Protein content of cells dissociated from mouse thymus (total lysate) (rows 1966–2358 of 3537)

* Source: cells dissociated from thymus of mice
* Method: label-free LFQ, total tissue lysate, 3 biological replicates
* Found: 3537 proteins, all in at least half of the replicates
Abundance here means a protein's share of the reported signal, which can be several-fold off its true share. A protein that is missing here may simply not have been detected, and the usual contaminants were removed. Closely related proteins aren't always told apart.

CCR4-NOT transcription complex subunit 2 (Cnot2): 41 ppm; Ras-related protein Rap-2a (Rap2a): 41 ppm; Clustered mitochondria protein homolog (Cluh): 41 ppm; ER membrane protein complex subunit 1 (Emc1): 41 ppm; mRNA export factor (Rae1): 41 ppm; Coiled-coil domain-containing protein 25 (Ccdc25): 41 ppm; PITH domain-containing protein 1 (Pithd1): 41 ppm; Mitogen-activated protein kinase kinase kinase kinase 1 (Map4k1): 41 ppm; Derlin-1 (Derl1): 41 ppm; Protein FAM32A (Fam32a): 41 ppm; CDKN2A-interacting protein (Cdkn2aip): 41 ppm; Zinc finger protein ZPR1 (Zpr1): 41 ppm; Calcium-regulated heat stable protein 1 (Carhsp1): 41 ppm; Calpain-2 catalytic subunit (Capn2): 41 ppm; Hsp70-binding protein 1 (Hspbp1): 41 ppm; Ethanolamine-phosphate cytidylyltransferase (Pcyt2): 41 ppm; DNA replication complex GINS protein SLD5 (Gins4): 41 ppm; Peroxisomal carnitine O-octanoyltransferase (Crot): 41 ppm; Alpha-1,3/1,6-mannosyltransferase ALG2 (Alg2): 41 ppm; MMS19 nucleotide excision repair protein homolog (Mms19): 40 ppm; Polyadenylate-binding protein-interacting protein 1 (Paip1): 40 ppm; Deubiquitinating protein VCPIP1 (Vcpip1): 40 ppm; Integrin alpha-6 (Itga6): 40 ppm; Protein FAM98A (Fam98a): 40 ppm; Exosome complex component RRP45 (Exosc9): 40 ppm; Dual specificity mitogen-activated protein kinase kinase 4 (Map2k4): 40 ppm; Coatomer subunit zeta-1 (Copz1): 40 ppm.
Lysocardiolipin acyltransferase 1 (Lclat1): 40 ppm, detected in 2 of 3; Galectin-3 (Lgals3): 40 ppm; Tudor-interacting repair regulator protein (Nudt16l1): 40 ppm; Cell growth-regulating nucleolar protein (Lyar): 40 ppm; Ganglioside GM2 activator (Gm2a): 40 ppm; (3R)-3-hydroxyacyl-CoA dehydrogenase (Hsd17b8): 40 ppm; Integrator complex subunit 7 (Ints7): 40 ppm; Small nuclear ribonucleoprotein F (Snrpf): 40 ppm; FAS-associated factor 2 (Faf2): 39 ppm; Rho-associated protein kinase 2 (Rock2): 39 ppm; V-type proton ATPase subunit D (Atp6v1d): 39 ppm; Sterol-4-alpha-carboxylate 3-dehydrogenase, decarboxylating (Nsdhl): 39 ppm; Aquaporin-11 (Aqp11): 39 ppm; Ran-binding protein 9 (Ranbp9): 39 ppm; Importin-4 (Ipo4): 39 ppm; Chaperone Ric-8A (Ric8a): 39 ppm; Glutamate-rich WD repeat-containing protein 1 (Grwd1): 39 ppm; GTPase HRas (Hras): 39 ppm; Transcription factor BTF3 homolog 4 (Btf3l4): 39 ppm; CD27 antigen (Cd27): 39 ppm; Metaxin-1 (Mtx1): 39 ppm; Large ribosomal subunit protein mL64 (Gadd45gip1): 39 ppm; Large ribosomal subunit protein uL18m (Mrpl18): 39 ppm; Protein VAC14 homolog (Vac14): 39 ppm; Small ribosomal subunit protein mS25 (Mrps25): 39 ppm; Vacuolar protein-sorting-associated protein 36 (Vps36): 39 ppm; Scinderin (Scin): 39 ppm.
Leucine-rich repeat-containing protein 40 (Lrrc40): 39 ppm; Endoplasmic reticulum transmembrane helix translocase (Atp13a1): 39 ppm; Hydroxyacid-oxoacid transhydrogenase, mitochondrial (Adhfe1): 39 ppm, detected in 2 of 3; NADH dehydrogenase [ubiquinone] 1 beta subcomplex subunit 4 (Ndufb4): 39 ppm; Enhancer of mRNA-decapping protein 3 (Edc3): 39 ppm; MOB-like protein phocein (Mob4): 39 ppm; Intermembrane lipid transfer protein VPS13C (Vps13c): 39 ppm; Large ribosomal subunit protein mL50 (Mrpl50): 39 ppm; Gamma-adducin (Add3): 38 ppm; AP-3 complex subunit mu-1 (Ap3m1): 38 ppm; Golgin subfamily A member 3 (Golga3): 38 ppm; Small ribosomal subunit protein mS26 (Mrps26): 38 ppm; YTH domain-containing family protein 2 (Ythdf2): 38 ppm; DNA excision repair protein ERCC-6-like (Ercc6l): 38 ppm; Large ribosomal subunit protein mL44 (Mrpl44): 38 ppm; V-type proton ATPase subunit C 1 (Atp6v1c1): 38 ppm; Protein tyrosine phosphatase type IVA 2 (Ptp4a2): 38 ppm; Beta-hexosaminidase subunit beta (Hexb): 38 ppm; Ras-related protein Rab-8B (Rab8b): 38 ppm; Protein farnesyltransferase/geranylgeranyltransferase type-1 subunit alpha (Fnta): 38 ppm; Cell division cycle and apoptosis regulator protein 1 (Ccar1): 38 ppm; RAC-beta serine/threonine-protein kinase (Akt2): 38 ppm; Proline-serine-threonine phosphatase-interacting protein 1 (Pstpip1): 38 ppm; DCN1-like protein 1 (Dcun1d1): 38 ppm; Peptidyl-prolyl cis-trans isomerase E (Ppie): 38 ppm; Enolase-phosphatase E1 (Enoph1): 38 ppm; Dr1-associated corepressor (Drap1): 38 ppm.
Isochorismatase domain-containing protein 2A (Isoc2a): 38 ppm; Ceramide synthase 2 (Cers2): 37 ppm; Calcineurin B homologous protein 1 (Chp1): 37 ppm; Charged multivesicular body protein 3 (Chmp3): 37 ppm; BRISC and BRCA1-A complex member 1 (Babam1): 37 ppm; N(6)-adenosine-methyltransferase catalytic subunit METTL3 (Mettl3): 37 ppm; Stimulator of interferon genes protein (Sting1): 37 ppm; FK506-binding protein 15 (Fkbp15): 37 ppm; Receptor expression-enhancing protein 5 (Reep5): 37 ppm; Myocyte-specific enhancer factor 2D (Mef2d): 37 ppm; RNA-binding protein FXR2 (Fxr2): 37 ppm; GEM-interacting protein (Gmip): 37 ppm; ATP-dependent clpX-like chaperone, mitochondrial (Clpx): 37 ppm; CST complex subunit STN1 (Stn1): 37 ppm; Sorting nexin-27 (Snx27): 37 ppm; Oxidation resistance protein 1 (Oxr1): 37 ppm; Glutamate--cysteine ligase catalytic subunit (Gclc): 37 ppm; Protein C-ets-1 (Ets1): 37 ppm; Kinesin light chain 1 (Klc1): 37 ppm; Lipase maturation factor 2 (Lmf2): 37 ppm; Glutamate--cysteine ligase regulatory subunit (Gclm): 37 ppm; DENN domain-containing protein 4C (Dennd4c): 36 ppm; Cytosolic endo-beta-N-acetylglucosaminidase (Engase): 36 ppm; Partner of Y14 and mago (Pym1): 36 ppm; Small ribosomal subunit protein uS5m (Mrps5): 36 ppm; Integrin-linked kinase-associated serine/threonine phosphatase 2C (Ilkap): 36 ppm; Large ribosomal subunit protein mL53 (Mrpl53): 36 ppm.
Armadillo repeat-containing protein 8 (Armc8): 36 ppm; GTPase IMAP family member 1 (Gimap1): 36 ppm; Ubiquitin domain-containing protein UBFD1 (Ubfd1): 36 ppm; tRNA (uracil-5-)-methyltransferase homolog A (Trmt2a): 36 ppm; Alpha-taxilin (Txlna): 36 ppm; Large ribosomal subunit protein mL45 (Mrpl45): 36 ppm; Oxysterol-binding protein-related protein 9 (Osbpl9): 36 ppm; Pre-mRNA-processing factor 39 (Prpf39): 36 ppm; GDH/6PGL endoplasmic bifunctional protein (H6pd): 36 ppm; Splicing factor 3B subunit 5 (Sf3b5): 36 ppm; LRP chaperone MESD (Mesd): 36 ppm; Lysine-specific demethylase 3B (Kdm3b): 36 ppm; Single-stranded DNA-binding protein, mitochondrial (Ssbp1): 36 ppm; Choline-phosphate cytidylyltransferase A (Pcyt1a): 36 ppm; N-acylneuraminate-9-phosphatase (Nanp): 36 ppm; Aladin (Aaas): 36 ppm; Methyltransferase-like 26 (Mettl26): 35 ppm; Ras-related GTP-binding protein C (Rragc/Rragd): 35 ppm; Protein kinase C eta type (Prkch): 35 ppm, detected in 2 of 3; Protein unc-45 homolog A (Unc45a): 35 ppm; Cyclin-T1 (Ccnt1): 35 ppm; Beta-glucuronidase (Gusb): 35 ppm; Cytosolic Fe-S cluster assembly factor NUBP1 (Nubp1): 35 ppm; Large ribosomal subunit protein uL11m (Mrpl11): 35 ppm; Microtubule nucleation factor SSNA1 (Ssna1): 35 ppm; Enoyl-[acyl-carrier-protein] reductase, mitochondrial (Mecr): 35 ppm; Ragulator complex protein LAMTOR3 (Lamtor3): 35 ppm.
Alanine--tRNA ligase, mitochondrial (Aars2): 35 ppm; Bifunctional 3'-phosphoadenosine 5'-phosphosulfate synthase 2 (Papss2): 35 ppm; RING-type E3 ubiquitin-protein ligase PPIL2 (Ppil2): 35 ppm; Myeloid-derived growth factor (Mydgf): 35 ppm; VIP36-like protein (Lman2l): 35 ppm; Proteasome assembly chaperone 4 (Psmg4): 35 ppm; Ubiquitin carboxyl-terminal hydrolase 10 (Usp10): 35 ppm; Small ribosomal subunit protein mS40 (Mrps18b): 35 ppm; NADH dehydrogenase [ubiquinone] 1 beta subcomplex subunit 1 (Ndufb1): 35 ppm; DNA repair protein XRCC4 (Xrcc4): 35 ppm; Signal peptidase complex catalytic subunit SEC11A (Sec11a): 34 ppm; Large ribosomal subunit protein uL29m (Mrpl47): 34 ppm; Glutaredoxin-1 (Glrx): 34 ppm; Cyclin-dependent kinase 9 (Cdk9): 34 ppm; Desumoylating isopeptidase 1 (Desi1): 34 ppm; UV excision repair protein RAD23 homolog A (Rad23a): 34 ppm; Cytotoxic granule associated RNA binding protein TIA1 (Tia1): 34 ppm; ADP-ribosylation factor-binding protein GGA1 (Gga1): 34 ppm; Synergin gamma (Synrg): 34 ppm; Phosphatidylinositol 5-phosphate 4-kinase type-2 beta (Pip4k2b): 34 ppm; RalBP1-associated Eps domain-containing protein 1 (Reps1): 34 ppm; Vesicle-associated membrane protein-associated protein B (Vapb): 34 ppm; Symplekin (Sympk): 34 ppm; Diacylglycerol kinase alpha (Dgka): 34 ppm; Stromal membrane-associated protein 2 (Smap2): 34 ppm; 1-phosphatidylinositol 4,5-bisphosphate phosphodiesterase gamma-2 (Plcg2): 34 ppm; Glutamine--fructose-6-phosphate aminotransferase [isomerizing] 1 (Gfpt1): 34 ppm.
Large ribosomal subunit protein bL9m (Mrpl9): 34 ppm; Mitochondrial Rho GTPase 1 (Rhot1): 34 ppm; Replication factor C subunit 4 (Rfc4): 34 ppm; Translation initiation factor eIF2B subunit alpha (Eif2b1): 34 ppm; BolA-like protein 1 (Bola1): 34 ppm; Protein NipSnap homolog 3B (Nipsnap3b): 34 ppm; Hydroxymethylglutaryl-CoA synthase, cytoplasmic (Hmgcs1): 34 ppm; Trimethyllysine dioxygenase, mitochondrial (Tmlhe): 34 ppm; Chromatin assembly factor 1 subunit A (Chaf1a): 33 ppm; Ribosomal protein S6 kinase alpha-1 (Rps6ka1): 33 ppm; Transmembrane protein 11, mitochondrial (Tmem11): 33 ppm; Ubiquilin-4 (Ubqln4): 33 ppm; Large ribosomal subunit protein mL65 (Mrps30): 33 ppm; RNA-binding protein 4 (Rbm4): 33 ppm; Mitogen-activated protein kinase 3 (Mapk3): 33 ppm; Coiled-coil domain-containing protein 22 (Ccdc22): 33 ppm; Ragulator complex protein LAMTOR1 (Lamtor1): 33 ppm; cAMP-dependent protein kinase type II-beta regulatory subunit (Prkar2b): 33 ppm; 26S proteasome non-ATPase regulatory subunit 10 (Psmd10): 33 ppm; Rab3 GTPase-activating protein non-catalytic subunit (Rab3gap2): 33 ppm; U1 small nuclear ribonucleoprotein C (Snrpc): 33 ppm; Plasma membrane calcium-transporting ATPase 1 (Atp2b1): 33 ppm; Nesprin-2 (Syne2): 33 ppm, detected in 2 of 3; Dedicator of cytokinesis protein 10 (Dock10): 33 ppm; Syntaxin-7 (Stx7): 33 ppm; DNA polymerase delta subunit 3 (Pold3): 33 ppm; Delta-aminolevulinic acid dehydratase (Alad): 33 ppm.
Ubiquitin-conjugating enzyme E2 Z (Ube2z): 33 ppm; Probable leucine--tRNA ligase, mitochondrial (Lars2): 33 ppm; EH domain-containing protein 3 (Ehd3): 33 ppm; Chronophin (Pdxp): 32 ppm; Small ribosomal subunit protein eS27-like (Rps27l): 32 ppm; Glucosamine 6-phosphate N-acetyltransferase (Gnpnat1): 32 ppm; Bifunctional coenzyme A synthase (Coasy): 32 ppm; COMM domain-containing protein 3 (Commd3): 32 ppm; NADH dehydrogenase [ubiquinone] 1 beta subcomplex subunit 11, mitochondrial (Ndufb11): 32 ppm; Lysosome-associated membrane glycoprotein 2 (Lamp2): 32 ppm; B-cell CLL/lymphoma 7 protein family member A (Bcl7a): 32 ppm; Integrator complex assembly factor WDR73 (Wdr73): 32 ppm; Large ribosomal subunit protein mL62 (Mrpl58): 32 ppm; RAS guanyl-releasing protein 2 (Rasgrp2): 32 ppm; Selenocysteine lyase (Scly): 32 ppm; SRSF protein kinase 1 (Srpk1): 32 ppm; U3 small nucleolar RNA-associated protein 25 homolog (Utp25): 32 ppm; Ubiquitin-conjugating enzyme E2 G1 (Ube2g1): 32 ppm; Terminal uridylyltransferase 7 (Tut7): 32 ppm; N-myc-interactor (Nmi): 32 ppm; Protein CIP2A (Cip2a): 32 ppm; Huntingtin-interacting protein K (Hypk): 32 ppm; DNA-directed RNA polymerases I and III subunit RPAC1 (Polr1c): 32 ppm; Glucose-induced degradation protein 8 homolog (Gid8): 32 ppm; G1/S-specific cyclin-D3 (Ccnd3): 32 ppm; Signal recognition particle 14 kDa protein (Srp14): 32 ppm; Integrin beta-5 (Itgb5): 32 ppm.
E3 ubiquitin/ISG15 ligase TRIM25 (Trim25): 32 ppm; Cyclin-dependent kinase 13 (Cdk13): 32 ppm; Translation initiation factor eIF2B subunit epsilon (Eif2b5): 32 ppm; Rab3 GTPase-activating protein catalytic subunit (Rab3gap1): 32 ppm; Cytosolic iron-sulfur assembly component 2B (Ciao2b): 32 ppm; Lymphoid enhancer-binding factor 1 (Lef1): 32 ppm; Syntaxin-6 (Stx6): 31 ppm; Aminoacylase-1 (Acy1): 31 ppm; Glucocorticoid modulatory element-binding protein 1 (Gmeb1): 31 ppm; Echinoderm microtubule-associated protein-like 2 (Eml2): 31 ppm; Gamma-tubulin complex component 3 (Tubgcp3): 31 ppm; RAC-alpha serine/threonine-protein kinase (Akt1): 31 ppm; Malignant T-cell-amplified sequence 1 (Mcts1): 31 ppm; Peptide-N(4)-(N-acetyl-beta-glucosaminyl)asparagine amidase (Ngly1): 31 ppm; Beta-centractin (Actr1b): 31 ppm; Arf-GAP domain and FG repeat-containing protein 1 (Agfg1): 31 ppm; General transcription factor IIE subunit 2 (Gtf2e2): 31 ppm; T-cell differentiation antigen CD6 (Cd6): 31 ppm; Glutathione S-transferase Mu 1 (Gstm1): 31 ppm; Protein kinase C and casein kinase substrate in neurons protein 2 (Pacsin2): 31 ppm; Translation initiation factor eIF2B subunit beta (Eif2b2): 31 ppm; NADH-ubiquinone oxidoreductase chain 5 (Mtnd5): 31 ppm, detected in 2 of 3; MICOS complex subunit Mic26 (Apoo): 31 ppm, detected in 2 of 3; Complement component receptor 1-like protein (Cr1l): 31 ppm; Dynactin subunit 4 (Dctn4): 31 ppm; E3 UFM1-protein ligase 1 (Ufl1): 31 ppm; KH domain-containing RNA-binding protein QKI (Qki): 31 ppm.
Leupaxin (Lpxn): 31 ppm; WD repeat-containing protein 55 (Wdr55): 31 ppm; Ras-related protein Rab-35 (Rab35): 31 ppm; Protein HGH1 homolog (Hgh1): 31 ppm; GTPase IMAP family member 8 (Gimap8): 31 ppm; Sulfite oxidase, mitochondrial (Suox): 30 ppm; WD repeat-containing protein 44 (Wdr44): 30 ppm; Protein SAAL1 (Saal1): 30 ppm; V-type proton ATPase subunit d 1 (Atp6v0d1): 30 ppm; Ribonuclease P protein subunit p30 (Rpp30): 30 ppm; Annexin A4 (Anxa4): 30 ppm; (E3-independent) E2 ubiquitin-conjugating enzyme UBE2O (Ube2o): 30 ppm; Ribosome biogenesis protein BOP1 (Bop1): 30 ppm; NFU1 iron-sulfur cluster scaffold homolog, mitochondrial (Nfu1): 30 ppm, detected in 2 of 3; WD repeat-containing protein 37 (Wdr37): 30 ppm; Short/branched chain specific acyl-CoA dehydrogenase, mitochondrial (Acadsb): 30 ppm; Intersectin-2 (Itsn2): 30 ppm; Nucleoprotein TPR (Tpr): 30 ppm; Protein N-terminal asparagine amidohydrolase (Ntan1): 30 ppm; Zinc finger E-box-binding homeobox 2 (Zeb2): 30 ppm, detected in 2 of 3; Pumilio homolog 2 (Pum2): 30 ppm; F-box only protein 22 (Fbxo22): 30 ppm; Large ribosomal subunit protein uL24m (Mrpl24): 30 ppm; Regulator of microtubule dynamics protein 3 (Rmdn3): 30 ppm; Serine/threonine-protein phosphatase PP1-gamma catalytic subunit (Ppp1cc): 30 ppm; GRB10-interacting GYF protein 2 (Gigyf2): 30 ppm; Protein Abitram (Abitram): 30 ppm.
RNA N(6)-adenosine-methyltransferase METTL16 (Mettl16): 30 ppm; Gephyrin (Gphn): 30 ppm; Pleiotropic regulator 1 (Plrg1): 30 ppm; 2,4-dienoyl-CoA reductase [(3E)-enoyl-CoA-producing], mitochondrial (Decr1): 30 ppm; CD2-associated protein (Cd2ap): 30 ppm; COP9 signalosome complex subunit 7a (Cops7a): 30 ppm; F-box/LRR-repeat protein 12 (Fbxl12): 30 ppm; ATP-binding cassette sub-family G member 3 (Abcg3): 30 ppm; Pre-mRNA-splicing factor SYF2 (Syf2): 30 ppm; Fatty-acid amide hydrolase 1 (Faah): 30 ppm; GRIP1-associated protein 1 (Gripap1): 30 ppm; LYR motif-containing protein 4 (Lyrm4): 29 ppm; Protein disulfide isomerase Creld2 (Creld2): 29 ppm; Gasdermin-D (Gsdmd): 29 ppm; Serine/threonine-protein phosphatase 2A 55 kDa regulatory subunit B delta isoform (Ppp2r2d): 29 ppm; Ribosomal protein S6 kinase beta-1 (Rps6kb1): 29 ppm; Importin subunit alpha-1 (Kpna2): 29 ppm; mRNA-capping enzyme (Rngtt): 29 ppm; Transmembrane emp24 domain-containing protein 5 (Tmed5): 29 ppm; Interferon regulatory factor 2-binding protein 1 (Irf2bp1): 29 ppm; SPRY domain-containing protein 4 (Spryd4): 29 ppm; Sphingomyelin phosphodiesterase 2 (Smpd2): 29 ppm; Dual specificity mitogen-activated protein kinase kinase 1 (Map2k1): 29 ppm; Mitochondrial carrier homolog 1 (Mtch1): 29 ppm; Serine/threonine-protein kinase 17B (Stk17b): 29 ppm; E3 ubiquitin-protein ligase BRE1A (Rnf20): 29 ppm; Uncharacterized protein C11orf98 homolog (Q9D937): 29 ppm.
Large ribosomal subunit protein mL46 (Mrpl46): 29 ppm; Amine oxidase [flavin-containing] A (Maoa): 29 ppm; Protein EVI2B (Evi2b): 29 ppm; F-BAR domain only protein 1 (Fcho1): 29 ppm; Mannose-6-phosphate isomerase (Mpi): 29 ppm; Ras suppressor protein 1 (Rsu1): 29 ppm; Erlin-2 (Erlin2): 29 ppm; Cyclin-dependent kinase 17 (Cdk17): 29 ppm; Translocating chain-associated membrane protein 1 (Tram1): 29 ppm; DNA replication complex GINS protein PSF3 (Gins3): 29 ppm; cAMP-dependent protein kinase catalytic subunit alpha (Prkaca): 28 ppm; Vacuolar protein sorting-associated protein 28 homolog (Vps28): 28 ppm; NADH dehydrogenase [ubiquinone] 1 alpha subcomplex assembly factor 2 (Ndufaf2): 28 ppm; Elongator complex protein 2 (Elp2): 28 ppm; Trafficking protein particle complex subunit 3 (Trappc3): 28 ppm; Cytoplasmic protein NCK2 (Nck2): 28 ppm; Immunity-related GTPase family M protein 1 (Irgm1): 28 ppm; Endophilin-B2 (Sh3glb2): 28 ppm; Ubiquitin-like protein 5 (Ubl5): 28 ppm; Myc box-dependent-interacting protein 1 (Bin1): 28 ppm; Protein BUD31 homolog (Bud31): 28 ppm; Acyl-coenzyme A thioesterase 8 (Acot8): 28 ppm; PIH1 domain-containing protein 1 (Pih1d1): 28 ppm; Transcriptional activator protein Pur-alpha (Pura): 28 ppm; SHC-transforming protein 1 (Shc1): 28 ppm; Arf-GAP with GTPase, ANK repeat and PH domain-containing protein 2 (Agap2): 28 ppm; Phosphatidate cytidylyltransferase, mitochondrial (Tamm41): 28 ppm.
Secernin-2 (Scrn2): 28 ppm; CDKN2AIP N-terminal-like protein (Cdkn2aipnl): 28 ppm; ATP-dependent RNA helicase DHX30 (Dhx30): 28 ppm; Ubiquitin-conjugating enzyme E2 G2 (Ube2g2): 28 ppm; DNA-directed RNA polymerase II subunit RPB7 (Polr2g): 28 ppm; Signal-transducing adaptor protein 1 (Stap1): 28 ppm; Pyruvate dehydrogenase phosphatase regulatory subunit, mitochondrial (Pdpr): 28 ppm; Galactose mutarotase (Galm): 28 ppm, detected in 2 of 3; Gamma-parvin (Parvg): 28 ppm; Vesicle-associated membrane protein 3 (Vamp3): 28 ppm; T-cell surface glycoprotein CD3 zeta chain (Cd247): 28 ppm; Vacuolar protein sorting-associated protein 52 homolog (Vps52): 28 ppm; [Pyruvate dehydrogenase (acetyl-transferring)] kinase isozyme 1, mitochondrial (Pdk1): 28 ppm; Cytosolic Fe-S cluster assembly factor NUBP2 (Nubp2): 28 ppm; Nuclear receptor coactivator 3 (Ncoa3): 27 ppm; Coiled-coil domain-containing protein 12 (Ccdc12): 27 ppm; Polymerase delta-interacting protein 2 (Poldip2): 27 ppm; Activating transcription factor 7-interacting protein 1 (Atf7ip): 27 ppm; Phosphoenolpyruvate carboxykinase [GTP], mitochondrial (Pck2): 27 ppm; CAP-Gly domain-containing linker protein 1 (Clip1): 27 ppm; Tyrosyl-DNA phosphodiesterase 1 (Tdp1): 27 ppm; E3 ubiquitin-protein ligase Itchy (Itch): 27 ppm; RNA helicase aquarius (Aqr): 27 ppm; 18S rRNA (guanine-N(7))-methyltransferase (Bud23): 27 ppm; Golgi to ER traffic protein 4 homolog (Get4): 27 ppm; Polyglutamine-binding protein 1 (Pqbp1): 27 ppm; Lipopolysaccharide-responsive and beige-like anchor protein (Lrba): 27 ppm.
T-cell-specific guanine nucleotide triphosphate-binding protein 1 (Tgtp1/Tgtp2): 27 ppm; ADP-ribosylation factor-like protein 8A (Arl8a): 27 ppm; Ubiquitin carboxyl-terminal hydrolase 15 (Usp15): 27 ppm; BRISC complex subunit Abraxas 2 (Abraxas2): 27 ppm; Synaptobrevin homolog YKT6 (Ykt6): 27 ppm; BTB/POZ domain-containing protein KCTD12 (Kctd12): 27 ppm; MLV-related proviral Env polyprotein (P10404): 27 ppm; Kinesin light chain 4 (Klc4): 27 ppm; Autophagy protein 5 (Atg5): 27 ppm; Epsin-1 (Epn1): 27 ppm; Protein ZNRD2 (Znrd2): 27 ppm; Nucleolar GTP-binding protein 2 (Gnl2): 27 ppm; Methionine aminopeptidase 1 (Metap1): 27 ppm; DNA-directed RNA polymerase II subunit RPB9 (Polr2i): 27 ppm; DNA topoisomerase 3-beta-1 (Top3b): 27 ppm; Putative helicase MOV-10 (Mov10): 27 ppm; Forkhead box protein P1 (Foxp1): 27 ppm; Cyclin-dependent kinase 11B (Cdk11b): 27 ppm; ER membrane protein complex subunit 2 (Emc2): 27 ppm, detected in 2 of 3; Guanine nucleotide-exchange factor SEC12 (Preb): 27 ppm; Exportin-T (Xpot): 27 ppm; Phosphatidylserine lipase ABHD16A (Abhd16a): 27 ppm; Caspase recruitment domain-containing protein 11 (Card11): 26 ppm; Cytochrome c oxidase assembly factor 7 (Coa7): 26 ppm; GTPase IMAP family member 9 (Gimap9): 26 ppm; Exopolyphosphatase PRUNE1 (Prune1): 26 ppm; T-lymphocyte surface antigen Ly-9 (Ly9): 26 ppm.
NADH dehydrogenase [ubiquinone] 1 subunit C2 (Ndufc2): 26 ppm; Tether containing UBX domain for GLUT4 (Aspscr1): 26 ppm; Kinesin-like protein KIF21B (Kif21b): 26 ppm; Signal transducing adapter molecule 1 (Stam): 26 ppm; Nucleolar protein 58 (Nop58): 26 ppm; Cyclin-dependent kinase 4 (Cdk4): 26 ppm; 5'-AMP-activated protein kinase catalytic subunit alpha-1 (Prkaa1): 26 ppm; Pre-mRNA-splicing factor SPF27 (Bcas2): 26 ppm; Four and a half LIM domains protein 3 (Fhl3): 26 ppm; tRNA (34-2'-O)-methyltransferase regulator WDR6 (Wdr6): 26 ppm; Syntaxin-binding protein 5 (Stxbp5): 26 ppm; Large ribosomal subunit protein bL28m (Mrpl28): 26 ppm; Spliceosome-associated protein CWC15 homolog (Cwc15): 26 ppm; E3 ubiquitin-protein ligase RNF126 (Rnf126): 26 ppm; Regulator of microtubule dynamics protein 1 (Rmdn1): 26 ppm.